# Rragb – Ras-related GTP-binding protein B in Mus musculus

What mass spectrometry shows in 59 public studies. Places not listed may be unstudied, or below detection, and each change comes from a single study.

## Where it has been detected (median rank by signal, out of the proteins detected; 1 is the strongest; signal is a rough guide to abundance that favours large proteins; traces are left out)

• kidney glomerulus [#1600 of 8800 (1 study)]
• quadriceps muscle [#1200 of 4000 (1 study)]
• testis [#2000 of 8900 (2 studies, 1700 to 2200)]
• thymus [#2000 of 8000 (1 study)]
• hippocampus [#2200 of 6700 (7 studies, 1900 to 4700)]
• striatum [#2500 of 8300 (2 studies, 2400 to 2500)]
• granulosa cells [#1600 of 3200 (1 study)]
• activated splenocytes [#2100 of 5000 (1 study)]
• full-grown oocytes [#1900 of 4200 (1 study)]
• hypothalamus [#2300 of 6200 (2 studies, 2000 to 2600)]
• retina [#2400 of 6100 (2 studies, 2200 to 2600)]
• retinal progenitor cells [#2100 of 4700 (1 study)]
• brain [#2600 of 6800 (10 studies, middle half 2100 to 3100)]
• spinal cord [#2500 of 5400 (2 studies, 2100 to 2900)]
• cerebral cortex [#2900 of 7200 (3 studies, 680 to 4700)]
• primary neurons [#3300 of 9200 (1 study)]
• heart [#2400 of 3900 (3 studies, 2300 to 2700)]
• cortical neurons [#3700 of 8600 (1 study)]
• blood basophils [#2400 of 3700 (1 study)]
• Y1 cells [#2400 of 3400 (1 study)]
• embryonic stem cells [#3700 of 7200 (2 studies, 3500 to 4000)]
• prefrontal cortex [#3700 of 6400 (1 study)]
• gastruloids [#3300 of 5000 (1 study)]
• colon (Mus musculus with Citrobacter rodentium) [#3300 of 4700 (1 study)]
• astrocytes [#4000 of 6200 (1 study)]
• colon [#5100 of 8800 (1 study)]
• pluripotent stem cells [#4500 of 7000 (1 study)]
• dorsal root ganglion [#6000 of 8800 (2 studies, 5300 to 6800)]

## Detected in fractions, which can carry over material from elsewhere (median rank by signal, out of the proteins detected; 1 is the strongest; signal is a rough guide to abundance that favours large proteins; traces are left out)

• hippocampus, cytosol [#1300 of 7800 (1 study)]
• cerebral cortex, cytosol [#1400 of 8200 (1 study)]
• cerebral cortex, synaptosomes [#2200 of 8100 (1 study)]
• hippocampus, synaptosomes [#2300 of 8100 (1 study)]

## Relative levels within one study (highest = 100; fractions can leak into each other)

• dorsal spinal cord 100, dorsal root ganglion 45, sciatic nerve 45

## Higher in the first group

• mouse embryonic stem cell-derived gastruloids; 48 h vs 0 h: 1.6× (n=3)
• mouse embryonic stem cell-derived gastruloids; 72 h vs 0 h: 1.9× (n=3)
• mouse embryonic stem cell-derived gastruloids; 96 h vs 0 h: 1.8× (n=3)
• mouse embryonic stem cell-derived gastruloids; 120 h vs 0 h: 1.8× (n=3)
• immortalized adult-derived mouse microglial (IMG) cells; Kdm5b knockout pool vs wild type: 2.2× (n=3)

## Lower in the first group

• B cells purified from lymph nodes of adult C57BL/6 mice; anti-IgM + IL-4 (40 h) vs naive: 1.5× (n=3)
• oocyte-like cells (mini-oocytes) induced in culture from mouse embryonic stem cells vs fully grown oocytes collected from ovaries of mice; 4F mini-oocytes (day 21) vs in vivo fully grown oocytes: 15× (n=3)
• oocyte-like cells (mini-oocytes) induced in culture from mouse embryonic stem cells vs fully grown oocytes collected from ovaries of mice; 8F mini-oocytes (day 21) vs in vivo fully grown oocytes: 12× (n=3)
• mouse RAW264.7 macrophage cell line; IFN-γ and LPS (24 h) vs untreated: 6.1× (n=3, technical repeats)
• sciatic nerve of 4-week-old female mice; spared nerve injury vs sham surgery, 14 days after: 1.6× (n=5)
• sciatic nerve of 4-week-old male mice; spared nerve injury vs sham surgery, 14 days after: 1.9× (n=6)
• back skin of adult mice; anti-IL-17RA antibody vs vehicle gel, both with imiquimod: 2.1× (n=6)

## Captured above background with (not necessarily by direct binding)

• anti-HA lysosome immunoprecipitates from mouse Neuro-2a neuroblastoma cells; TMEM192-3xHA anti-HA LysoIP vs untagged background, cells without human APOE: 17000× (n=3)
• anti-HA lysosome immunoprecipitates from mouse Neuro-2a neuroblastoma cells; TMEM192-3xHA anti-HA LysoIP vs untagged background, cells expressing human APOE3: 10000× (n=3)
• anti-HA lysosome immunoprecipitates from mouse Neuro-2a neuroblastoma cells; TMEM192-3xHA anti-HA LysoIP vs untagged background, cells expressing human APOE4: 2600× (n=3)

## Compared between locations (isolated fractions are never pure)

• Mus musculus; dorsal spinal cord vs dorsal root ganglia: 2.2× higher (n=6)